TG 18:2_33:3

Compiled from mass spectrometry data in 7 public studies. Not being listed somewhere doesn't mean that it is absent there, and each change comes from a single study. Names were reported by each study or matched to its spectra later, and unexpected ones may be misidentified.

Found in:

blood plasma (Homo sapiens) [3 studies]
blood serum (Homo sapiens) [1 study]
MCF-7 cells (Homo sapiens) [1 study]
T-47D cells (Homo sapiens) [1 study]
A549 cells (Homo sapiens) [1 study]
liver (Mus musculus) [1 study]

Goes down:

liver of adult male mice; chronic 10% CCl4 vs olive oil control: 2.3× (n=6)
human MCF-7 breast cancer cells; giredestrant (1 nM, 7 days) vs DMSO: 2.7× (n=4)
human MCF-7 breast cancer cells; palbociclib (200 nM, 7 days) vs DMSO: 2.6× (n=4)
human MCF-7 breast cancer cells; giredestrant plus palbociclib (7 days) vs DMSO: 2.9× (n=4)
human T-47D breast cancer cells; giredestrant plus palbociclib (7 days) vs DMSO: 1.8× (n=4)